MUL1 (Mitochondrial ubiquitin ligase activator of NFKB 1), Homo sapiens

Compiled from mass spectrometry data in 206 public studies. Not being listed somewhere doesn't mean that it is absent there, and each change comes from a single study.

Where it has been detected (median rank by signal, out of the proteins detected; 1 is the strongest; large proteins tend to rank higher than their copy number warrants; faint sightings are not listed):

- LNCaP AI cells [rank 860 of 6700 (1 study)]
- pancreatic neuroendocrine neoplasm [rank 1500 of 7000 (1 study)]
- DAOY cells [rank 1800 of 7000 (1 study)]
- A673 cells [rank 1900 of 6300 (1 study)]
- tumor [rank 2000 of 6200 (1 study)]
- SK-BR-3 cells [rank 2000 of 5600 (1 study)]
- PEO1 cells [rank 2300 of 6300 (1 study)]
- MDA-MB-231-LM2 cells [rank 2200 of 5600 (1 study)]
- VL-17A cells [rank 2400 of 6100 (1 study)]
- right ventricle myocardium [rank 1600 of 2600 (1 study)]
- iPSC-derived astrocytes [rank 2400 of 6000 (2 studies, 1600 to 3300)]
- OVCAR-3 cells [rank 2700 of 7300 (1 study)]
- occipital artery [rank 2100 of 4200 (1 study)]
- OV231 cells [rank 2900 of 7200 (1 study)]
- left ventricle myocardium [rank 1800 of 2700 (1 study)]
- left ventricle [rank 2700 of 5600 (4 studies, 2100 to 3300)]
- skeletal muscle [rank 2500 of 4700 (3 studies, 2000 to 2700)]
- CD4+ T cells [rank 3200 of 7700 (1 study)]
- iPSC-derived midbrain progenitor cells [rank 3000 of 6700 (1 study)]
- KM12 cells [rank 2800 of 5500 (2 studies, 1200 to 4300)]
- MCF10A cells [rank 3000 of 6000 (2 studies, 2600 to 3400)]
- iPSC-derived macrophages [rank 3700 of 9100 (1 study)]
- temporal artery [rank 2600 of 4200 (1 study)]
- A549 cells (Homo sapiens with Simian adenovirus Y25 with Severe acute respiratory syndrome coronavirus 2) [rank 3300 of 6400 (1 study)]
- Huh7 cells (Homo sapiens with Severe acute respiratory syndrome coronavirus 2) [rank 3600 of 7600 (1 study)]
- left atrium [rank 3000 of 5300 (1 study)]
- N/TERT-1 keratinocytes [rank 3500 of 6900 (1 study)]
- right atrium [rank 3100 of 5200 (2 studies)]
- prefrontal cortex [rank 3900 of 8500 (1 study)]
- skin fibroblasts [rank 3700 of 7300 (2 studies, 3400 to 3900)]
- proximal tubular epithelial cells [rank 3400 of 6400 (1 study)]
- liver spheroids [rank 3300 of 5900 (1 study)]
- SK-MEL-28 cells [rank 4500 of 11000 (1 study)]
- 293T cells [rank 3800 of 7600 (1 study)]
- Ishikawa cells [rank 3600 of 6800 (1 study)]
- KMS-34 cells [rank 3000 of 4700 (1 study)]
- SW620 cells [rank 3900 of 7900 (1 study)]
- 293T cells (Homo sapiens with Severe acute respiratory syndrome coronavirus 2) [rank 3900 of 7600 (1 study)]
- renal proximal tubular epithelial cells [rank 3800 of 7500 (1 study)]
- RPMI-8226 cells [rank 3500 of 6200 (2 studies, 2400 to 4500)]
- HLE-B3 cells [rank 3000 of 4600 (1 study)]
- interventricular septum [rank 3300 of 5400 (1 study)]
- Hs 578T cells [rank 3400 of 5800 (1 study)]
- HFFF-TERT fibroblasts (Homo sapiens with Human betaherpesvirus 5) [rank 3800 of 7000 (2 studies, 3400 to 4200)]
- T47D cells [rank 3600 of 6200 (2 studies, 2400 to 4700)]
- BT-20 cells [rank 4100 of 8100 (1 study)]
- renal proximal tubular epithelial cells (Homo sapiens with BK polyomavirus) [rank 4000 of 7500 (1 study)]
- Huh7 cells (Homo sapiens with MERS coronavirus) [rank 3800 of 6900 (1 study)]
- HEK293T cells [rank 4000 of 7700 (4 studies, 2800 to 4700)]
- MM.1S cells [rank 3100 of 4600 (1 study)]
- HaCaT cells (Homo sapiens with Human alphaherpesvirus 1) [rank 3800 of 6600 (1 study)]
- A549-hACE2 cells [rank 3800 of 6700 (1 study)]
- hepatocytes [rank 3400 of 5200 (1 study)]
- fibroblasts (Homo sapiens with Human betaherpesvirus 5) [rank 3900 of 6900 (1 study)]
- cardiac organoids [rank 3800 of 6600 (1 study)]
- A549-ACE2 cells (Homo sapiens with Severe acute respiratory syndrome-related coronavirus) [rank 3300 of 4800 (1 study)]
- microglia [rank 4100 of 7200 (1 study)]
- BT-474 cells [rank 4200 of 7700 (2 studies, 2400 to 6100)]
- A549-hACE2 cells (Homo sapiens with Severe acute respiratory syndrome coronavirus 2) [rank 3900 of 6700 (1 study)]
- MIA PaCa-2 cells [rank 4200 of 7800 (2 studies, 4100 to 4400)]
- A549 cells [rank 4200 of 7400 (9 studies, middle half 3600 to 4900)]
- MCF7 and T47D cells [rank 4200 of 7400 (1 study)]
- MCF7 cells [rank 4200 of 7600 (7 studies, 3300 to 5100)]
- K562 cells [rank 4100 of 7300 (11 studies, middle half 3900 to 4800)]
- myocardium [rank 3800 of 6000 (1 study)]
- valve interstitial cells [rank 4300 of 7600 (1 study)]
- RC-K8 cells [rank 4400 of 7800 (1 study)]
- SNU-C5 cells (Homo sapiens with Escherichia coli) [rank 4800 of 9100 (1 study)]
- A549-ACE2 cells (Homo sapiens with Severe acute respiratory syndrome coronavirus 2) [rank 3700 of 5500 (2 studies, 3200 to 4300)]
- NCI-H660 cells [rank 4900 of 9500 (1 study)]
- HAP1 cells [rank 4300 of 7200 (6 studies, 2100 to 6000)]
- urothelial cells (Homo sapiens with BK polyomavirus) [rank 4400 of 7500 (1 study)]
- urothelial cells [rank 4400 of 7500 (1 study)]
- PANC-1 cells [rank 4300 of 7200 (2 studies, 4200 to 4300)]
- OVCAR-8 cells [rank 4100 of 6600 (1 study)]
- MDA-MB-231 cells [rank 4600 of 8200 (6 studies, 2300 to 6300)]
- mesenchymal stem cells [rank 4200 of 6800 (1 study)]
- SNU-C5 cells [rank 4500 of 8000 (1 study)]
- U937 cells [rank 4400 of 7300 (1 study)]
- AML cells [rank 3900 of 5700 (1 study)]
- Jurkat cells [rank 4600 of 7900 (2 studies, 4200 to 5000)]
- 1321N1 cells [rank 5400 of 11000 (1 study)]
- SW480 cells [rank 4700 of 8200 (4 studies, 3600 to 5000)]
- germinal vesicle oocytes [rank 4000 of 6000 (1 study)]
- A549-ACE2 cells [rank 4100 of 6300 (1 study)]
- SW1463 cells [rank 4800 of 8600 (1 study)]
- MDA-MB-468 cells [rank 4300 of 6700 (3 studies, 2500 to 5700)]
- induced pluripotent stem cells [rank 4500 of 7200 (4 studies, 4000 to 4700)]
- COR-L24 cells [rank 4900 of 8500 (1 study)]
- SH-SY5Y cells [rank 5100 of 9400 (3 studies, 4800 to 6200)]
- SNU-423 cells [rank 4300 of 6600 (1 study)]
- HT-29 cells [rank 4400 of 6800 (1 study)]
- dermal fibroblasts [rank 4100 of 5900 (1 study)]
- cerebral organoids [rank 4600 of 7300 (2 studies, 3900 to 5300)]
- MEL202 R625G-DEG cells [rank 4800 of 7900 (1 study)]
- iPSC-derived cardiomyocytes [rank 4300 of 6400 (4 studies, 3300 to 4900)]
- HEK293 cells [rank 4700 of 7600 (8 studies, middle half 4100 to 5000)]
- liver [rank 4300 of 6300 (2 studies, 3700 to 4900)]
- THP-1 macrophages (Homo sapiens with Vaccinia virus) [rank 4600 of 7200 (1 study)]
- dermal microvascular endothelial cells [rank 4400 of 6500 (1 study)]
- fibroblasts [rank 4600 of 7200 (2 studies, 4600 to 4700)]
- LS180 cells [rank 5700 of 11000 (1 study)]
- GP2d cells [rank 4300 of 6200 (1 study)]
- HUVEC [rank 4400 of 6500 (1 study)]
- iPSC-derived endothelial cells [rank 4500 of 6700 (1 study)]
- white matter [rank 4600 of 6900 (1 study)]
- HCT116 cells [rank 5000 of 8300 (5 studies, 2200 to 5800)]
- SU.86.86 cells [rank 4900 of 7900 (1 study)]
- RKO cells [rank 4700 of 7300 (1 study)]
- HMy2.C1R cells [rank 4900 of 7700 (1 study)]
- WM239A cells [rank 4700 of 7200 (1 study)]
- embryoid bodies [rank 5400 of 9500 (1 study)]
- THP-1 macrophages [rank 4700 of 7100 (1 study)]
- PC-3 cells [rank 4700 of 7200 (4 studies, 3600 to 6000)]
- HepG2 cells [rank 4800 of 7300 (5 studies, 3400 to 5200)]
- giant cell tumor of bone cells [rank 4700 of 7000 (1 study)]
- NCI-H929 cells [rank 5200 of 8500 (1 study)]
- A431 cells [rank 5000 of 8000 (2 studies, 4700 to 5300)]
- BT-549 cells [rank 4700 of 7000 (1 study)]
- 1BR3-hTERT cells [rank 4900 of 7400 (1 study)]
- HaCaT cells [rank 5100 of 8100 (2 studies, 3500 to 6600)]
- BLM cells [rank 5000 of 7700 (1 study)]
- embryonic stem cells [rank 5400 of 8900 (3 studies, 4800 to 6100)]
- NALM-6 cells [rank 5200 of 8100 (1 study)]
- SK-MEL-2 cells [rank 5100 of 8000 (1 study)]
- T-REx-293 cells [rank 5400 of 8900 (1 study)]
- NCI-H1975 cells [rank 5200 of 7900 (1 study)]
- Huh7 cells [rank 5000 of 7500 (6 studies, 3600 to 5900)]
- HT-1080 cells [rank 5400 of 8500 (2 studies, 5200 to 5600)]
- LNCaP cells [rank 5500 of 8800 (1 study)]
- NCI-H2030 cells [rank 5200 of 7900 (1 study)]
- Merkel cell carcinoma xenograft tumor (Homo sapiens with Mus musculus) [rank 6100 of 11000 (1 study)]
- OV81.2 cells [rank 5000 of 7200 (1 study)]
- leukemic stem/progenitor cells [rank 5200 of 7800 (1 study)]
- KYSE-270 cells [rank 5400 of 8300 (1 study)]
- iPSC-derived neural cells [rank 5400 of 8300 (1 study)]
- HFFF-TERT fibroblasts (Homo sapiens with human cytomegalovirus) [rank 5100 of 7300 (1 study)]
- mobilized peripheral blood CD34+ cells [rank 5400 of 8300 (1 study)]
- trophectoderm-like cells [rank 5600 of 8600 (1 study)]
- Calu-3 cells (Homo sapiens with Severe acute respiratory syndrome coronavirus 2) [rank 5200 of 7500 (2 studies, 5100 to 5300)]
- A375 cells [rank 5700 of 9000 (1 study)]
- U2OS cells [rank 5700 of 9000 (2 studies, 4600 to 6900)]
- LPS141 cells [rank 5500 of 8200 (1 study)]
- OCI-Ly1 cells [rank 5500 of 7900 (1 study)]
- JJN-3 cells [rank 5700 of 8400 (1 study)]
- ovarian tumor [rank 5900 of 8900 (1 study)]
- SK-MEL-147 cells [rank 5600 of 8000 (1 study)]
- A549 cells (Homo sapiens with Influenza A virus) [rank 5900 of 8800 (2 studies, 5400 to 6300)]
- cultured cancer cells [rank 5700 of 8300 (1 study)]
- lung endothelial cells [rank 5900 of 8500 (1 study)]
- cardiac endothelial cells [rank 5800 of 8400 (1 study)]
- aortic endothelial cells [rank 6000 of 8600 (1 study)]
- prostate cancer cells [rank 6300 of 9600 (1 study)]
- kidney tubular epithelial cells [rank 6200 of 9200 (1 study)]

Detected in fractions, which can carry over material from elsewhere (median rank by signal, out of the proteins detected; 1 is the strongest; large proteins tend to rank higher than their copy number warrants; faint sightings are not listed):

- K562 cells, mitochondria [rank 440 of 3100 (1 study)]
- metastatic melanoma tissue, extracellular vesicles [rank 1400 of 6000 (1 study)]

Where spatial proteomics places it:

- mitochondrion [NCI-H1568 cells, NCI-H1975 cells, NCI-H2009 cells, NCI-H727 cells, Flp-In 293 cells, U2OS cells, HEK293 cells, THP-1 cells]
- mitochondrial membrane [HCC827 cells, MCF7 cells, NCI-H322 cells, U251 cells]

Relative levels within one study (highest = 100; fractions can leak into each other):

- MOLM-16 cells 100, K562 cells 76, NOMO-1 cells 43
- fractions of MDA-MB-231 cells: motile vesicles 100, blebbisomes 54, large extracellular vesicles 37

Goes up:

- osteogenic induction for 14 days vs growth medium (day 0), mock control cells — human ASC/TERT1 adipose-derived mesenchymal stem cells carrying an empty vector — 2.4× (n=3)
- C6L-deleted vs wild-type vaccinia virus infection (12 h) — human HFFF-TERT fibroblasts — 1.4× (n=3)
- MG132 (from 2 h after infection) vs no MG132, in vaccinia virus infection at 12 h — human HFFF-TERT fibroblasts — 1.7× (n=3)
- iPSC 201B7 vs parental dermal fibroblasts — human induced pluripotent stem cells 201B7 vs human dermal fibroblasts HDF1388 in culture — 2.9× (n=3)
- day 60 vs day 5 of maturation, wild type — human iPSC-derived cardiomyocytes — 3.5× (n=3)
- day 7 of differentiation vs day 0 iPSCs — human Ff-I01 iPSCs differentiated into hepatocyte-like cells in 2D culture — 1.9× (n=3)
- day 9 of differentiation vs day 0 iPSCs — human Ff-I01 iPSCs differentiated into hepatocyte-like cells in 2D culture — 1.6× (n=3)
- day 11 of differentiation vs day 0 iPSCs — human Ff-I01 iPSCs differentiated into hepatocyte-like cells in 2D culture — 1.8× (n=3)
- day 13 of differentiation vs day 0 iPSCs — human Ff-I01 iPSCs differentiated into hepatocyte-like cells in 2D culture — 1.9× (n=3)
- day 17 of differentiation vs day 0 iPSCs — human Ff-I01 iPSCs differentiated into hepatocyte-like cells in 2D culture — 1.9× (n=2)
- hydroxychloroquine vs water control — human MIA PaCa-2 pancreatic cancer cells — quantified only in HCQ (n=3)
- 500 nM brequinar (7 days) vs DMSO — human PaTu-8902 pancreatic cancer cells — 1.4× (n=3)

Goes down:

- BI03058451 (1 µM, 24 h) vs DMSO — human HEK293 cells — 1.3× (n=3)
- day 2 vs day 0 of neuronal differentiation — H9 human embryonic stem cells differentiating into induced neurons by NGN2 induction — 1.4× (n=2)
- day 6 vs day 0 of neuronal differentiation — H9 human embryonic stem cells differentiating into induced neurons by NGN2 induction — 1.4× (n=2)
- day 14 of neuronal differentiation vs undifferentiated iPSCs — human KOLF2.1J iPSCs differentiated into neurons in culture — 2.1× (n=5)
- day 28 of neuronal differentiation vs undifferentiated iPSCs — human KOLF2.1J iPSCs differentiated into neurons in culture — 2.3× (n=5)
- chronic BRAF-inhibitor resistant vs parental, both DMSO-treated — human K029A melanoma cells — 1.7× (n=3)
- 500 nM decitabine vs untreated — human SKOV3-IP1 ovarian cancer cells — quantified only in control (n=3)

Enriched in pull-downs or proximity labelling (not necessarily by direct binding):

- HA-EDEM2 pull-down vs empty vector pull-down — anti-HA pull-downs from human A375 melanoma cells — 7.1× (n=3)
- FLAG-PLIN5 pull-down vs FLAG-β-Gal pull-down — anti-FLAG pull-downs from human AC16 cardiomyocytes — quantified only in PLIN5 wt IP (n=3)
- FLAG-PLIN5(Δ461-463) pull-down vs FLAG-β-Gal pull-down — anti-FLAG pull-downs from human AC16 cardiomyocytes — quantified only in PLIN5 Δ461-463 IP (n=3)
- SLC6A8 wild-type pull-down vs GFP alone — Strep-Tactin pull-downs from human HEK293 Jump-In cells expressing Strep-HA tagged bait — quantified only in SLC6A8 WT (n=2)
- APEX2-ULK1 vs APEX2 alone, both with non-targeting siRNA — APEX2 proximity-labelling streptavidin pull-downs from human HEK293 Flp-In T-REx cells — 5.2× (n=3)
- APEX2-ULK1 vs APEX2 alone, both with FIP200 siRNA — APEX2 proximity-labelling streptavidin pull-downs from human HEK293 Flp-In T-REx cells — 3.5× (n=3)
- FLAG-TOM20 pull-down vs control pull-down — anti-FLAG pull-downs of mitochondria from human HEK293 Flp-In T-REx cells — 6.2× (n=4)
- FLAG-USP19 pull-down vs FLAG-MXRA8 pull-down — anti-FLAG pull-downs from human HEK293T cells — 3.7× (n=4)
- TOMM22-FLAG pull-down vs empty vector pull-down — anti-FLAG pull-downs from mitochondria of human HEK293T cells — quantified only in TOMM22-FLAG (n=4)
- 673A-MA probe pull-down vs DMSO no-probe control — streptavidin pull-downs from human cells with doxycycline-induced NRAS Q61R expression after 14 days of senescence induction — quantified only in 673A-MA probe (n=4)
- APEX2-ULK1 wild type vs APEX2 alone, both tethered to mitochondria — APEX2 proximity-labelling streptavidin pull-downs from human U2OS Flp-In T-REx cells expressing mitochondria-anchored FRB-FIS1 — 4.5× (n=3)
- APEX2-ULK1-K46I vs APEX2 alone, both tethered to mitochondria — APEX2 proximity-labelling streptavidin pull-downs from human U2OS Flp-In T-REx cells expressing mitochondria-anchored FRB-FIS1 — 5× (n=3)

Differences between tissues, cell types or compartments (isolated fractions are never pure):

- density fraction 7 (mitochondria-enriched EVs) vs fraction 4 (endo-lysosomal-enriched EVs) — extracellular vesicles isolated by density gradient from postmortem brain tissue of individuals with Alzheimer's disease — 3.5× higher (n=8)
- membrane/organelle fraction vs cytosol, resting cells — Homo sapiens CD4+ T cells — 5.3× higher (n=3)
- nuclear vs cytoplasmic fraction, mock-infected — Homo sapiens foreskin fibroblasts — 4.8× higher (n=3)
- nuclear fraction vs cytoplasmic fraction — Homo sapiens HEK293F cells — quantified only in nucleus input (n=4)
- MoVes vs small EVs — extracellular vesicles from human MDA-MB-231 breast cancer cells — quantified only in MoVes (n=3)

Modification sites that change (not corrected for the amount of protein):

- K299 ubiquitylation (GlyGly on lysine) (Q969V5): atrial fibrillation vs sinus rhythm — left atrial appendage tissue of patients undergoing cardiac valve surgery — 1.8× lower (n=3)